HADHB (Trifunctional enzyme subunit beta, mitochondrial) in Homo sapiens (entries 1 to 264 of 1324)

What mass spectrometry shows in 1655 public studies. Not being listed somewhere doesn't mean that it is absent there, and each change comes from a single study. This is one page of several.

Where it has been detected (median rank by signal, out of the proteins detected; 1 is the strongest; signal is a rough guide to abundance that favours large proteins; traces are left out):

K029A cells — #22 of 6600 (1 study)
lymphoma cell lines — #36 of 9100 (1 study)
prostate tumor orthograft (Homo sapiens with Mus musculus) — #31 of 3000 (1 study)
myocardium — #31 of 2800 (1 study)
jejunal enterocytes — #47 of 6200 (1 study)
proximal tubular epithelial cells — #57 of 6400 (1 study)
occipital artery — #49 of 4200 (1 study)
differentiated neurons — #44 of 3200 (1 study)
valve interstitial cells — #68 of 7600 (1 study)
primary hepatocytes — #57 of 4900 (3 studies, 48 to 170)
left ventricle — #61 of 5000 (5 studies, 13 to 150)
interventricular septum — #64 of 5400 (1 study)
liver spheroids — #53 of 3700 (2 studies, 23 to 83)
SK-MEL-28 cells — #74 of 7000 (2 studies, 61 to 88)
HepAD38 cells — #61 of 4400 (1 study)
heart left ventricle — #60 of 3100 (5 studies, 31 to 140)
temporal artery — #72 of 4200 (1 study)
kidney cortex — #78 of 4600 (2 studies, 58 to 97)
pheochromocytoma cells — #72 of 3600 (1 study)
myospheres — #61 of 2500 (1 study)
kidney tubulointerstitium — #100 of 6800 (1 study)
left ventricle myocardium — #65 of 2700 (3 studies, 52 to 79)
N/TERT-1 keratinocytes — #110 of 6900 (1 study)
differentiated neural progenitor cells — #99 of 5900 (1 study)
RH36 cells — #85 of 4300 (1 study)
jejunal mucosa — #110 of 6400 (1 study)
chronic lymphocytic leukemia cells — #83 of 3800 (3 studies, 55 to 180)
thoracic aorta — #110 of 6800 (1 study)
right atrium — #98 of 5200 (2 studies, 97 to 100)
ReN-derived astrocytes — #67 of 2300 (1 study)
AML blasts — #110 of 5800 (2 studies, 61 to 160)
adrenal gland — #110 of 6300 (3 studies, 47 to 150)
colon goblet cells — #120 of 6800 (1 study)
gastric tumor tissue — #59 of 1500 (1 study)
iPSC-derived cardioids — #100 of 4600 (1 study)
KURAMOCHI cells — #110 of 5100 (1 study)
hepatocytes — #92 of 3500 (7 studies, 58 to 130)
liver — #110 of 4700 (21 studies, middle half 85 to 150)
soleus muscle — #110 of 4700 (2 studies, 74 to 150)
right ventricle myocardium — #84 of 2600 (1 study)
SaOS-2 cells — #140 of 7000 (1 study)
hepatocyte spheroids — #94 of 3200 (3 studies, 86 to 100)
left atrium — #120 of 5300 (1 study)
iPSC-derived macrophages — #120 of 4500 (4 studies, 81 to 230)
kidney tubules — #120 of 5000 (1 study)
LGG275 astrocytoma cells — #130 of 5300 (1 study)
peripheral blood AML blasts — #130 of 5500 (1 study)
peripheral blood leukemia cells — #140 of 5600 (3 studies, 120 to 170)
OV231 cells — #160 of 7200 (1 study)
lung adenocarcinoma cells — #140 of 5600 (3 studies, 86 to 270)
cultured adipocytes — #150 of 6000 (1 study)
NCI-H292 cells — #85 of 2000 (1 study)
CaOV3 cells — #140 of 5000 (1 study)
patient-derived tumoroids — #160 of 6600 (1 study)
OMM2.3 cells — #120 of 3300 (1 study)
pericytes — #160 of 6500 (1 study)
THP-1 macrophages (Homo sapiens with Vaccinia virus) — #170 of 7200 (1 study)
brown adipocytes — #110 of 3100 (1 study)
iPSC-derived microglia — #140 of 4800 (4 studies, 92 to 350)
iPSC-derived astrocytes — #170 of 6800 (4 studies, 78 to 240)
heart — #100 of 2400 (6 studies, 49 to 120)
tumor-associated macrophages — #140 of 4700 (2 studies)
stem cell-derived cardiomyocyte aggregates — #130 of 4000 (1 study)
limbal epithelial stem cells — #130 of 4100 (1 study)
synovial membrane — #180 of 7000 (1 study)
MCF7 and T47D cells — #180 of 7400 (1 study)
Hs 578T cells — #160 of 5800 (1 study)
HepaRG cells — #100 of 2200 (3 studies, 45 to 110)
OVSAHO cells — #150 of 5000 (1 study)
HepG2 cells — #160 of 5800 (21 studies, middle half 100 to 220)
organotypic epidermis — #180 of 6700 (1 study)
endometrium — #140 of 4000 (1 study)
NCI-H929 cells — #200 of 8500 (1 study)
MNT-1 cells — #170 of 5800 (2 studies, 100 to 240)
SU.86.86 cells — #200 of 7900 (1 study)
skeletal muscle — #100 of 2100 (17 studies, middle half 87 to 120)
urothelial tumoroids — #140 of 3800 (1 study)
ileum — #130 of 3500 (1 study)
nasal epithelium ALI culture (Homo sapiens with Severe acute respiratory syndrome coronavirus 2) — #150 of 4300 (1 study)
craniopharyngioma — #140 of 3600 (1 study)
nasal epithelium ALI culture — #150 of 4300 (1 study)
muscle-tendon tissue — #120 of 3000 (1 study)
TT cells — #200 of 8100 (1 study)
renal proximal tubular epithelial cells — #200 of 7500 (1 study)
low-grade serous ovarian carcinoma cell lines — #170 of 5500 (1 study)
WM239A cells — #190 of 7200 (1 study)
NB1 cells — #210 of 8300 (2 studies, 150 to 270)
Huh7 cells (Homo sapiens with MERS coronavirus) — #190 of 6900 (1 study)
pancreatic cancer cells — #180 of 6300 (3 studies, 35 to 330)
exocrine pancreas — #180 of 5800 (2 studies, 130 to 230)
urothelial tumor cells — #150 of 3700 (1 study)
KYSE-270 cells — #220 of 8300 (1 study)
UPMM3 cells — #140 of 3200 (1 study)
NIH:OVCAR-3 cells — #170 of 4900 (1 study)
renal proximal tubular epithelial cells (Homo sapiens with BK polyomavirus) — #210 of 7500 (1 study)
skeletal muscle fibers — #110 of 2200 (7 studies, 63 to 130)
iPSC-derived podocytes — #140 of 3400 (1 study)
LNCaP AI cells — #200 of 6700 (1 study)
urothelial cells — #210 of 7500 (1 study)
IGROV1 cells — #180 of 5200 (1 study)
induced hepatocytes — #190 of 5900 (1 study)
left atrial appendage — #120 of 2200 (1 study)
bladder cancer cell lines — #170 of 4900 (1 study)
MEG-01 cells — #210 of 7300 (2 studies, 55 to 370)
CD4+CCR6+ T cells — #180 of 5000 (1 study)
fibroblasts (Homo sapiens with Human betaherpesvirus 5) — #210 of 6900 (1 study)
A549 cells (Homo sapiens with Human adenovirus C serotype 5) — #190 of 5600 (1 study)
HFF-1 cells (Homo sapiens with Human betaherpesvirus 5) — #180 of 5100 (1 study)
intestinal organoid monolayers (Homo sapiens with microbial community) — #200 of 6300 (1 study)
astrocytes (Homo sapiens with Severe acute respiratory syndrome coronavirus 2) — #190 of 5600 (1 study)
kidney — #140 of 2700 (10 studies, middle half 76 to 160)
urothelial cells (Homo sapiens with BK polyomavirus) — #230 of 7500 (1 study)
tubulointerstitium — #94 of 1300 (1 study)
cancer-associated fibroblasts — #220 of 6700 (2 studies, 210 to 220)
small intestine epithelium — #79 of 890 (1 study)
JJN-3 cells — #240 of 8400 (1 study)
monocytes (Homo sapiens with Zika virus) — #140 of 2800 (1 study)
VL-17A cells — #210 of 6100 (1 study)
leukemic stem/progenitor cells — #240 of 7800 (1 study)
honeycomb cyst airway — #160 of 3500 (1 study)
skin tumor — #160 of 3500 (2 studies, 120 to 200)
transplanted colon organoids — #190 of 4700 (1 study)
ML-2 cells — #210 of 5800 (1 study)
astrocytes (Homo sapiens with Human immunodeficiency virus 1 with Severe acute respiratory syndrome coronavirus 2) — #200 of 5600 (1 study)
MD55A3 cells — #240 of 7700 (1 study)
skin-derived mast cells — #180 of 4100 (1 study)
pancreatic neuroendocrine neoplasm — #230 of 7000 (1 study)
retinal pigment epithelium — #230 of 7100 (1 study)
endothelial colony forming cells — #250 of 8300 (1 study)
medulloblastoma tumor — #250 of 8300 (1 study)
macrophages — #170 of 3600 (2 studies, 97 to 240)
HSMM-C3 cells — #180 of 4100 (1 study)
jejunum — #36 of 160 (1 study)
osteosarcoma cells — #240 of 7100 (1 study)
liver metastasis — #240 of 7000 (1 study)
cardiac organoids — #200 of 5200 (2 studies, 140 to 270)
UPMM2 cells — #160 of 3000 (1 study)
liver microtissues — #100 of 1300 (1 study)
SiHa cells (Homo sapiens with Human papillomavirus type 16) — #180 of 3900 (1 study)
sperm — #150 of 2600 (9 studies, middle half 81 to 230)
acute myeloid leukemia cells — #190 of 4300 (1 study)
mature monocyte-derived dendritic cells (Homo sapiens with human herpesvirus 2) — #180 of 3800 (1 study)
mature monocyte-derived dendritic cells (Homo sapiens with human herpesvirus 1) — #180 of 3800 (1 study)
Calu-3 cells — #250 of 7400 (2 studies, 170 to 340)
T2 cells — #200 of 4700 (1 study)
bone marrow mesenchymal stromal cells — #200 of 4800 (2 studies, 170 to 240)
mobilized peripheral blood CD34+ cells — #270 of 8300 (1 study)
microglia — #260 of 7200 (1 study)
skin mast cells — #160 of 2900 (1 study)
NB4 cells — #210 of 4900 (2 studies, 180 to 240)
osteoblasts — #260 of 7100 (1 study)
pancreatic β-like cell spheroids — #150 of 2400 (1 study)
cervical squamous cell carcinoma cells — #240 of 6300 (1 study)
MM6 cells — #240 of 5900 (1 study)
A549 cells (Homo sapiens with Simian adenovirus Y25 with Severe acute respiratory syndrome coronavirus 2) — #250 of 6400 (1 study)
monocyte-derived macrophages — #190 of 3900 (10 studies, middle half 140 to 280)
SK-N-SH cells (Homo sapiens with Severe acute respiratory syndrome coronavirus 2) — #210 of 4600 (1 study)
RD cells — #280 of 7700 (2 studies, 200 to 350)
MRC-5 cells (Homo sapiens with Simian adenovirus Y25 with Severe acute respiratory syndrome coronavirus 2) — #240 of 5900 (1 study)
A549 cells (Homo sapiens with Influenza A virus) — #270 of 7100 (4 studies, 240 to 370)
PLB-985 cells — #240 of 5900 (1 study)
pancreatic islets — #220 of 4700 (3 studies, 170 to 600)
iris — #170 of 2800 (1 study)
BT-20 cells — #250 of 6000 (2 studies, 230 to 270)
CD34+ bone marrow cells — #200 of 4100 (1 study)
brainstem — #200 of 4000 (1 study)
epidermal keratinocytes — #170 of 2900 (3 studies, 120 to 180)
medulloblastoma — #280 of 7700 (2 studies, 240 to 320)
BT12 cells — #160 of 2400 (1 study)
cardiac microtissue — #180 of 3300 (1 study)
Mono-Mac-6 cells — #250 of 6000 (1 study)
kidney tubular epithelial cells — #310 of 9200 (1 study)
ERα-CALUX cells — #220 of 4700 (1 study)
SET-2 cells — #250 of 5900 (1 study)
pelvis bone marrow — #240 of 5500 (1 study)
peripheral blood leukocytes — #210 of 4100 (1 study)
cholangiocytes — #290 of 7500 (1 study)
colorectal adenoma — #240 of 5200 (2 studies, 180 to 300)
C3A cells — #200 of 3400 (1 study)
DKFZ-BT66 cells — #250 of 5700 (1 study)
tumor — #260 of 6200 (1 study)
A2780 cells — #260 of 6100 (4 studies, 170 to 710)
terminal ileum — #130 of 1500 (1 study)
blood outgrowth endothelial cells — #310 of 8300 (1 study)
THP-1 cells (Homo sapiens with Semliki Forest virus) — #240 of 4900 (1 study)
HFFF2 cells (Homo sapiens with Human betaherpesvirus 5) — #280 of 6800 (1 study)
liver endothelial cells — #310 of 8400 (1 study)
NUGC-4 cells — #160 of 2300 (1 study)
WI-38 cells — #170 of 2500 (1 study)
bone marrow leukemic blasts — #160 of 2200 (1 study)
placental villi (Homo sapiens with Zika virus) — #200 of 3200 (1 study)
mature monocyte-derived dendritic cells — #210 of 3800 (1 study)
pelvis — #250 of 5400 (1 study)
pericytes (Homo sapiens with Severe acute respiratory syndrome coronavirus 2) — #280 of 6500 (1 study)
Huh7 cells (Homo sapiens with SARS coronavirus) — #280 of 6500 (1 study)
SF188 cells — #180 of 2800 (1 study)
gingival epithelial cells — #120 of 1100 (1 study)
lung endothelial cells — #320 of 8500 (1 study)
placental villi — #200 of 3200 (1 study)
pericytes (Homo sapiens with Human immunodeficiency virus 1 with Severe acute respiratory syndrome coronavirus 2) — #280 of 6500 (1 study)
ME-1 cells — #260 of 5800 (1 study)
pancreatic tumor epithelium — #200 of 3200 (1 study)
cardiac endothelial cells — #320 of 8400 (1 study)
dermal microvascular endothelial cells — #290 of 6700 (2 studies, 270 to 310)
kidney endothelial cells — #320 of 8500 (1 study)
intervertebral disc (Homo sapiens with Mycobacterium tuberculosis) — #130 of 1400 (1 study)
fibroblasts (Homo sapiens with human cytomegalovirus) — #290 of 6600 (1 study)
PEO1 cells — #280 of 6300 (1 study)
decidua — #150 of 1900 (1 study)
THP-1 macrophages — #220 of 4000 (10 studies, middle half 210 to 290)
substantia nigra — #200 of 3200 (4 studies, 130 to 370)
brain microvascular endothelial cells — #250 of 4900 (5 studies, 240 to 340)
ovarian carcinoma — #240 of 4400 (1 study)
ileal surface epithelium — #120 of 1100 (1 study)
monocyte-derived mature dendritic cells (Homo sapiens with Human alphaherpesvirus 1) — #220 of 3900 (1 study)
HFFF-TERT fibroblasts (Homo sapiens with Human betaherpesvirus 5) — #300 of 7000 (2 studies, 180 to 420)
lung tumor — #250 of 4700 (5 studies, 150 to 400)
exocrine pancreas parenchyma — #180 of 2500 (1 study)
AML cells — #280 of 5800 (4 studies, 110 to 640)
Calu-3 cells (Homo sapiens with Severe acute respiratory syndrome coronavirus 2) — #310 of 7400 (4 studies, 260 to 560)
brain — #220 of 3800 (5 studies, 140 to 660)
OCI-AML3 cells — #240 of 4300 (3 studies, 150 to 450)
coronary artery — #110 of 880 (1 study)
intermediate monocytes — #230 of 4100 (1 study)
Caco-2 cells (Homo sapiens with Severe acute respiratory syndrome coronavirus 2) — #260 of 5100 (4 studies, 220 to 440)
skin organoid epidermis — #310 of 7100 (1 study)
iPSC-derived cardiomyocytes — #250 of 4600 (8 studies, middle half 120 to 420)
EA.hy926 cells — #330 of 7900 (2 studies, 290 to 360)
A549-hACE2 cells — #300 of 6700 (1 study)
ES-2 cells — #260 of 4800 (1 study)
PSN1 cells — #350 of 8900 (1 study)
testis — #230 of 3900 (2 studies, 210 to 260)
gastric cancer cell lines — #320 of 7500 (1 study)
cancer cell lines — #310 of 6900 (2 studies, 180 to 450)
gastric tumor tissue immune cells — #150 of 1600 (1 study)
adipocytes — #230 of 3700 (2 studies, 81 to 380)
451Lu cells — #240 of 4000 (1 study)
adipose tissue mast cells — #210 of 3000 (1 study)
glioma stem cells — #320 of 7000 (3 studies, 260 to 330)
OVCAR-3 cells — #320 of 7300 (3 studies, 180 to 560)
HBLAK cells — #190 of 2400 (1 study)
Ewing sarcoma xenograft tumors (Homo sapiens with Mus musculus) — #290 of 5600 (1 study)
dermal lymphatic endothelial cells — #260 of 4600 (1 study)
monocyte-derived mature dendritic cells — #240 of 3900 (1 study)
right atrial appendage — #240 of 3900 (1 study)
vertebra bone marrow — #280 of 5400 (1 study)
type 1 skeletal muscle fibers — #170 of 1900 (1 study)
glioblastoma tumor — #220 of 3100 (1 study)
HL-60 cells — #260 of 4600 (6 studies, 120 to 530)
pancreatic stroma — #180 of 2000 (1 study)
TEX cells — #320 of 6800 (1 study)
pancreatic duct-like organoids — #280 of 5200 (2 studies, 220 to 350)
HEL92.1.7 cells — #300 of 5800 (1 study)
1411H cells — #180 of 2100 (1 study)
MV4-11 cells — #320 of 6300 (6 studies, 260 to 720)
small airway — #200 of 2600 (1 study)
brain endothelial cells — #370 of 8500 (1 study)
HFFF2 cells — #330 of 6700 (1 study)
CD34+ hematopoietic stem/progenitor cells — #330 of 7000 (1 study)
entorhinal cortex — #280 of 4800 (1 study)
astrocytes — #250 of 4000 (3 studies, 160 to 410)
MEL202 R625G-DEG cells — #360 of 7900 (1 study)
BJ fibroblasts — #200 of 2500 (1 study)
NCI-H2030 cells — #300 of 5600 (2 studies, 280 to 330)